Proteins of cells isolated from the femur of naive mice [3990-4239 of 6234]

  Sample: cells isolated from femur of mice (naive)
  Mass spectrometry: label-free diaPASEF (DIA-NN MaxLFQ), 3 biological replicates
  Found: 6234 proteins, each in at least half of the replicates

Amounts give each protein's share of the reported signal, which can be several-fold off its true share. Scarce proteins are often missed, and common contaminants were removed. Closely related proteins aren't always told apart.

  Vps16 (Vacuolar protein sorting-associated protein 16 homolog) | 25 ppm
  Trappc9 (Trafficking protein particle complex subunit 9) | 25 ppm
  Lemd2 (LEM domain-containing protein 2) | 25 ppm
  Skic3 (Superkiller complex protein 3) | 25 ppm
  Pip4k2a (Phosphatidylinositol 5-phosphate 4-kinase type-2 alpha) | 25 ppm
  Serpina1e (Alpha-1-antitrypsin 1-5) | 25 ppm
  Map2k4 (Dual specificity mitogen-activated protein kinase kinase 4) | 25 ppm
  Ppic (Peptidyl-prolyl cis-trans isomerase C) | 25 ppm
  Akr1b10 (Aldo-keto reductase family 1, member B10 (aldose reductase)) | 25 ppm
  Rsf1 (Remodeling and spacing factor 1) | 25 ppm
  Nek6/Nek7 (Serine/threonine-protein kinase Nek6) | 25 ppm
  Hmmr (Hyaluronan mediated motility receptor) | 25 ppm
  Nol10 (Nucleolar protein 10) | 25 ppm
  Top3b (DNA topoisomerase 3-beta-1) | 25 ppm
  Rala (Ras-related protein Ral-A) | 25 ppm
  Supt4h1a/Supt4h1b (Transcription elongation factor SPT4-A) | 25 ppm
  Selenos (Selenoprotein S) | 25 ppm
  Lactb (Serine beta-lactamase-like protein LACTB, mitochondrial) | 25 ppm
  Pcyox1l (Prenylcysteine oxidase 1-like) | 25 ppm
  Calcoco1 (Calcium-binding and coiled-coil domain-containing protein 1) | 25 ppm
  Adam8 (Disintegrin and metalloproteinase domain-containing protein 8) | 25 ppm
  Ndel1 (Nuclear distribution protein nudE-like 1) | 25 ppm
  Hdac2 (Histone deacetylase 2) | 25 ppm
  Cyb5r4 (Cytochrome b5 reductase 4) | 25 ppm
  Scly (Selenocysteine lyase) | 25 ppm
  Tab1 (TGF-beta-activated kinase 1 and MAP3K7-binding protein 1) | 25 ppm
  Cops7a (COP9 signalosome complex subunit 7a) | 25 ppm
  Ctdsp1 (Carboxy-terminal domain RNA polymerase II polypeptide A small phosphatase 1) | 25 ppm
  Xpo4 (Exportin-4) | 25 ppm
  Tmed2 (Transmembrane emp24 domain-containing protein 2) | 25 ppm
  Fdx2 (Ferredoxin-2, mitochondrial) | 25 ppm
  Cdc16 (Cell division cycle protein 16 homolog) | 25 ppm
  Map3k2 (Mitogen-activated protein kinase kinase kinase 2) | 25 ppm
  Ccna2 (Cyclin-A2) | 25 ppm
  Srsf4 (Serine/arginine-rich splicing factor 4) | 25 ppm
  Rps6kb2 (Ribosomal protein S6 kinase beta-2) | 25 ppm
  Wipi2 (WD repeat domain phosphoinositide-interacting protein 2) | 25 ppm
  Taf4 (TATA-box-binding protein-associated factor 4) | 25 ppm
  Nln (Neurolysin, mitochondrial) | 25 ppm
  Ube2e1/Ube2e3/Ube2e2 (Ubiquitin-conjugating enzyme E2 E1) | 25 ppm
  Ikbkg (NF-kappa-B essential modulator) | 25 ppm
  Dysf (Dysferlin) | 25 ppm
  Stxbp5l (Syntaxin-binding protein 5-like) | 25 ppm, detected in 2 of 3
  Mrpl53 (Large ribosomal subunit protein mL53) | 25 ppm
  Casp2 (Caspase-2) | 25 ppm
  Zc3h13 (Zinc finger CCCH domain-containing protein 13) | 25 ppm
  Prmt3 (Protein arginine N-methyltransferase 3) | 25 ppm
  Nelfa (Negative elongation factor A) | 25 ppm
  Cog1 (Conserved oligomeric Golgi complex subunit 1) | 25 ppm
  Ppm1b (Protein phosphatase 1B) | 25 ppm
  Psmd10 (26S proteasome non-ATPase regulatory subunit 10) | 25 ppm
  Paxip1 (PAX-interacting protein 1) | 25 ppm
  Sdhaf2 (Succinate dehydrogenase assembly factor 2, mitochondrial) | 25 ppm
  Rnasel (2-5A-dependent ribonuclease) | 25 ppm
  Mob2 (MOB kinase activator 2) | 25 ppm
  Epb41l3 (Band 4.1-like protein 3) | 25 ppm
  Mrpl50 (Large ribosomal subunit protein mL50) | 25 ppm
  Ipo8 (Importin-8) | 25 ppm
  Naa25 (N-alpha-acetyltransferase 25, NatB auxiliary subunit) | 25 ppm
  Cdc73 (Parafibromin) | 25 ppm
  Atp7b (Copper-transporting ATPase 2) | 25 ppm
  Dhx38 (RNA helicase) | 25 ppm
  Terf2ip (Telomeric repeat-binding factor 2-interacting protein 1) | 25 ppm
  Babam1 (BRISC and BRCA1-A complex member 1) | 25 ppm
  Osbpl9 (Oxysterol-binding protein-related protein 9) | 25 ppm
  Ints4 (Integrator complex subunit 4) | 25 ppm
  Inpp4a (Inositol polyphosphate-4-phosphatase type I A) | 25 ppm
  Selp (P-selectin) | 25 ppm
  Ctbp2 (C-terminal-binding protein 2) | 25 ppm
  Utp11 (Probable U3 small nucleolar RNA-associated protein 11) | 25 ppm
  Hkdc1 (Hexokinase HKDC1) | 25 ppm
  Rbm22 (Pre-mRNA-splicing factor RBM22) | 25 ppm
  Bcl11a (BCL11 transcription factor A) | 25 ppm
  Xpo6 (Exportin-6) | 25 ppm
  Tbce (Tubulin-specific chaperone E) | 25 ppm
  Mfsd10 (Major facilitator superfamily domain-containing protein 10) | 25 ppm
  Cenpv (Centromere protein V) | 25 ppm
  Tap1 (Antigen peptide transporter 1) | 25 ppm
  Acy1 (Aminoacylase-1) | 25 ppm
  Cd300a (CMRF35-like molecule 8) | 25 ppm
  Polr2g (DNA-directed RNA polymerase II subunit RPB7) | 25 ppm
  Parn (Poly(A)-specific ribonuclease PARN) | 25 ppm
  Wdr3 (WD repeat-containing protein 3) | 25 ppm
  Ttc9c (Tetratricopeptide repeat protein 9C) | 25 ppm
  Mndal (Myeloid cell nuclear differentiation antigen-like protein) | 25 ppm
  H2-T23 (H-2 class I histocompatibility antigen, D-37 alpha chain) | 25 ppm
  Sap130 (Histone deacetylase complex subunit SAP130) | 25 ppm
  Bysl (Bystin) | 25 ppm
  Herc4 (Probable E3 ubiquitin-protein ligase HERC4) | 24 ppm
  Grk6 (G protein-coupled receptor kinase 6) | 24 ppm
  Yipf4 (Protein YIPF4) | 24 ppm
  Rrp12 (RRP12-like protein) | 24 ppm
  Rps6ka4 (Ribosomal protein S6 kinase alpha-4) | 24 ppm
  Dguok (Deoxyguanosine kinase, mitochondrial) | 24 ppm
  Aarsd1 (Alanyl-tRNA editing protein Aarsd1) | 24 ppm
  Phf6 (PHD finger protein 6) | 24 ppm
  Mrpl18 (Large ribosomal subunit protein uL18m) | 24 ppm
  Q8C708 (Transmembrane protein C16orf54 homolog) | 24 ppm
  Actr1b (Beta-centractin) | 24 ppm
  Bckdha (2-oxoisovalerate dehydrogenase subunit alpha, mitochondrial) | 24 ppm
  Abhd11 (sn-1-specific diacylglycerol lipase ABHD11) | 24 ppm
  Clec1b (C-type lectin domain family 1 member B) | 24 ppm
  Anapc2 (Anaphase-promoting complex subunit 2) | 24 ppm
  Ubxn4 (UBX domain-containing protein 4) | 24 ppm
  Sox5/Sox6 (Transcription factor SOX-5) | 24 ppm
  Tspan14 (Tetraspanin-14) | 24 ppm
  Tigar (Fructose-2,6-bisphosphatase TIGAR) | 24 ppm
  Prkca (Protein kinase C alpha type) | 24 ppm
  Cracr2a (EF-hand calcium-binding domain-containing protein 4B) | 24 ppm
  Gcc2 (GRIP and coiled-coil domain-containing protein 2) | 24 ppm
  Pik3r4 (Phosphoinositide 3-kinase regulatory subunit 4) | 24 ppm
  Ythdf3 (YTH domain-containing family protein 3) | 24 ppm
  Zc3h14 (Zinc finger CCCH domain-containing protein 14) | 24 ppm
  Mboat7 (Membrane-bound acylglycerophosphatidylinositol O-acyltransferase MBOAT7) | 24 ppm
  Hydin (Hydrocephalus-inducing protein) | 24 ppm
  Cyria (CYFIP-related Rac1 interactor A) | 24 ppm
  Tmsb15b1 (Thymosin beta) | 24 ppm
  Acap1 (Arf-GAP with coiled-coil, ANK repeat and PH domain-containing protein 1) | 24 ppm
  Palmd (Palmdelphin) | 24 ppm
  Strbp (Spermatid perinuclear RNA-binding protein) | 24 ppm
  Nme4 (Nucleoside diphosphate kinase, mitochondrial) | 24 ppm
  Ubash3a (Ubiquitin-associated and SH3 domain-containing protein A) | 24 ppm
  Champ1 (Chromosome alignment-maintaining phosphoprotein 1) | 24 ppm
  Arhgap35 (Rho GTPase-activating protein 35) | 24 ppm
  Aldh7a1 (Alpha-aminoadipic semialdehyde dehydrogenase) | 24 ppm
  Cxxc1 (CXXC-type zinc finger protein 1) | 24 ppm
  Ggt5 (Glutathione hydrolase 5 proenzyme) | 24 ppm
  Bcap29 (B-cell receptor-associated protein 29) | 24 ppm
  Arih1 (E3 ubiquitin-protein ligase ARIH1) | 24 ppm
  Shc2 (SHC-transforming protein 2) | 24 ppm
  Adgrg1 (Adhesion G-protein coupled receptor G1) | 24 ppm
  Uqcr11 (Cytochrome b-c1 complex subunit 10) | 24 ppm
  Mapk4 (Mitogen-activated protein kinase 4) | 24 ppm
  Selenoo (Protein adenylyltransferase SelO, mitochondrial) | 24 ppm
  Thbs4 (Thrombospondin-4) | 24 ppm
  Galc (Galactocerebrosidase) | 24 ppm
  Dtx3l (E3 ubiquitin-protein ligase DTX3L) | 24 ppm
  Accs (1-aminocyclopropane-1-carboxylate synthase-like protein 1) | 24 ppm, detected in 2 of 3
  Prpsap1 (Phosphoribosyl pyrophosphate synthase-associated protein 1) | 24 ppm
  Nek7 (Serine/threonine-protein kinase Nek7) | 24 ppm
  App (Amyloid-beta precursor protein) | 24 ppm
  Btnl10 (Butyrophilin-like protein 10) | 24 ppm
  Cstpp1 (Centriolar satellite-associated tubulin polyglutamylase complex regulator 1) | 24 ppm, detected in 2 of 3
  Phactr4 (Phosphatase and actin regulator 4) | 24 ppm
  Agpat4 (1-acyl-sn-glycerol-3-phosphate acyltransferase delta) | 24 ppm
  Rbm26 (RNA-binding protein 26) | 24 ppm
  Itpr1 (Inositol 1,4,5-trisphosphate-gated calcium channel ITPR1) | 24 ppm
  Tal1 (T-cell acute lymphocytic leukemia protein 1 homolog) | 24 ppm
  Slamf1 (Signaling lymphocytic activation molecule) | 24 ppm
  Tcp11l2 (T-complex protein 11-like protein 2) | 24 ppm
  Hspa13 (Heat shock 70 kDa protein 13) | 24 ppm
  Ints11 (Integrator complex subunit 11) | 24 ppm
  Hikeshi (Protein Hikeshi) | 24 ppm
  Nudt19 (Acyl-coenzyme A diphosphatase NUDT19) | 24 ppm
  Ythdf2 (YTH domain-containing family protein 2) | 24 ppm
  Rabgap1 (Rab GTPase-activating protein 1) | 24 ppm
  Fcgrt (IgG receptor FcRn large subunit p51) | 24 ppm
  Il1rap (Interleukin-1 receptor accessory protein) | 24 ppm
  Vwa3a (von Willebrand factor A domain-containing protein 3A) | 24 ppm
  Mtor (Serine/threonine-protein kinase mTOR) | 24 ppm
  Setd3 (Actin-histidine N-methyltransferase) | 24 ppm
  Mgst3 (Glutathione S-transferase 3, mitochondrial) | 24 ppm
  Sdf4 (45 kDa calcium-binding protein) | 24 ppm
  Mmab (Corrinoid adenosyltransferase MMAB) | 24 ppm
  Ptpn2 (Tyrosine-protein phosphatase non-receptor type 2) | 24 ppm
  Naglu (Alpha-N-acetylglucosaminidase) | 24 ppm
  Mrps7 (Small ribosomal subunit protein uS7m) | 24 ppm
  Rnf214 (RING finger protein 214) | 24 ppm
  Pcdh9 (Protocadherin 9) | 24 ppm, detected in 2 of 3
  Gk (Glycerol kinase) | 24 ppm
  Camk2g (Calcium/calmodulin-dependent protein kinase type II subunit gamma) | 24 ppm
  Sptlc2 (Serine palmitoyltransferase 2) | 24 ppm
  Rhbdf2 (Inactive rhomboid protein 2) | 24 ppm
  Parp3 (Protein mono-ADP-ribosyltransferase PARP3) | 24 ppm
  Chtf18 (Chromosome transmission fidelity protein 18 homolog) | 24 ppm
  Selenot (Thioredoxin reductase-like selenoprotein T) | 24 ppm
  Vma22 (Vacuolar ATPase assembly protein VMA22) | 24 ppm
  Arl2 (ADP-ribosylation factor-like protein 2) | 24 ppm
  Shcbp1 (SHC SH2 domain-binding protein 1) | 24 ppm
  Nrbf2 (Nuclear receptor-binding factor 2) | 24 ppm
  Exosc8 (Exosome complex component RRP43) | 24 ppm
  Hnrnph3 (Heterogeneous nuclear ribonucleoprotein H3) | 24 ppm
  Fgd1 (FYVE, RhoGEF and PH domain-containing protein 1) | 24 ppm
  Tram1 (Translocating chain-associated membrane protein 1) | 24 ppm
  Pih1d1 (PIH1 domain-containing protein 1) | 24 ppm
  Fhl1 (Four and a half LIM domains protein 1) | 23 ppm
  Kras (GTPase KRas) | 23 ppm
  Msi2 (RNA-binding protein Musashi homolog 2) | 23 ppm
  Traf3ip3 (TRAF3-interacting JNK-activating modulator) | 23 ppm
  Fbn1 (Fibrillin-1) | 23 ppm, detected in 2 of 3
  Pik3c2a (Phosphatidylinositol 4-phosphate 3-kinase C2 domain-containing subunit alpha) | 23 ppm, detected in 2 of 3
  Stam (Signal transducing adapter molecule 1) | 23 ppm
  Cfap65 (Cilia- and flagella-associated protein 65) | 23 ppm
  Pfkfb1/Pfkfb4 (6-phosphofructo-2-kinase/fructose-2,6-bisphosphatase 1) | 23 ppm
  Ogdhl (Oxoglutarate dehydrogenase (succinyl-transferring)) | 23 ppm
  Smim20 (Small integral membrane protein 20) | 23 ppm
  Dhx58 (ATP-dependent RNA helicase DHX58) | 23 ppm
  Timm29 (Mitochondrial import inner membrane translocase subunit Tim29) | 23 ppm
  Npepl1 (Probable aminopeptidase NPEPL1) | 23 ppm
  Mrpl19 (Large ribosomal subunit protein bL19m) | 23 ppm
  Slfn14 (Protein SLFN14) | 23 ppm
  Enpp4 (Bis(5'-adenosyl)-triphosphatase enpp4) | 23 ppm
  Cnot7 (CCR4-NOT transcription complex subunit 7) | 23 ppm
  Mtmr4 (Phosphatidylinositol-3,5-bisphosphate 3-phosphatase MTMR4) | 23 ppm
  IntS13 (Integrator complex subunit 13) | 23 ppm
  Rabl6 (Rab-like protein 6) | 23 ppm
  Selenom (Selenoprotein M) | 23 ppm
  Oas1a (2'-5'-oligoadenylate synthase 1A) | 23 ppm
  Gbp3 (Guanylate-binding protein 3) | 23 ppm
  Fiz1 (Flt3-interacting zinc finger protein 1) | 23 ppm
  Ipo11 (Importin-11) | 23 ppm
  Nkap (NF-kappa-B-activating protein) | 23 ppm
  Dap3 (Small ribosomal subunit protein mS29) | 23 ppm
  Pak1ip1 (p21-activated protein kinase-interacting protein 1) | 23 ppm
  Gtpbp2 (GTP-binding protein 2) | 23 ppm
  Tmem87a (Transmembrane protein 87A) | 23 ppm
  Epb41l1 (Band 4.1-like protein 1) | 23 ppm, detected in 2 of 3
  Dpm3 (Dolichol-phosphate mannosyltransferase subunit 3) | 23 ppm
  Psmg2 (Proteasome assembly chaperone 2) | 23 ppm
  Exosc5 (Exosome complex component RRP46) | 23 ppm
  Ngly1 (Peptide-N(4)-(N-acetyl-beta-glucosaminyl)asparagine amidase) | 23 ppm
  Mccc2 (Methylcrotonoyl-CoA carboxylase beta chain, mitochondrial) | 23 ppm
  Dync1li2 (Cytoplasmic dynein 1 light intermediate chain 2) | 23 ppm
  Ntpcr (Cancer-related nucleoside-triphosphatase homolog) | 23 ppm
  Hdac5 (Histone deacetylase 5) | 23 ppm
  Hspa1b (Heat shock 70 kDa protein 1B) | 23 ppm
  Mtfr1l (Mitochondrial fission regulator 1-like) | 23 ppm
  Cplx2 (Complexin-2) | 23 ppm
  Kdm3b (Lysine-specific demethylase 3B) | 23 ppm
  Thtpa (Thiamine-triphosphatase) | 23 ppm
  Tnxb (Tenascin XB) | 23 ppm
  Wdr45 (WD repeat domain phosphoinositide-interacting protein 4) | 23 ppm
  Skic2 (Superkiller complex protein 2) | 23 ppm
  Sytl2 (Synaptotagmin-like protein 2) | 23 ppm
  Aatk (Serine/threonine-protein kinase LMTK1) | 23 ppm
  Slc9a1 (Sodium/hydrogen exchanger 1) | 23 ppm
  Abhd14b (Putative protein-lysine deacylase ABHD14B) | 23 ppm
  Uck1 (Uridine-cytidine kinase 1) | 23 ppm
  Q6PIU9 (Uncharacterized protein FLJ45252 homolog) | 23 ppm
  Cebpa (CCAAT/enhancer-binding protein alpha) | 23 ppm
  Fbxo22 (F-box only protein 22) | 23 ppm
  Wdr89 (WD repeat-containing protein 89) | 23 ppm
  Cd200r1 (Cell surface glycoprotein CD200 receptor 1) | 23 ppm
  Brd2 (Bromodomain-containing protein 2) | 23 ppm
  Inhba (Inhibin beta A chain) | 23 ppm
  Itpr3 (Inositol 1,4,5-trisphosphate-gated calcium channel ITPR3) | 23 ppm
  C2cd3 (C2 domain-containing protein 3) | 23 ppm
  Stab1 (Stabilin-1) | 23 ppm
  Mrpl54 (Large ribosomal subunit protein mL54) | 23 ppm
  Mcu (Calcium uniporter protein, mitochondrial) | 23 ppm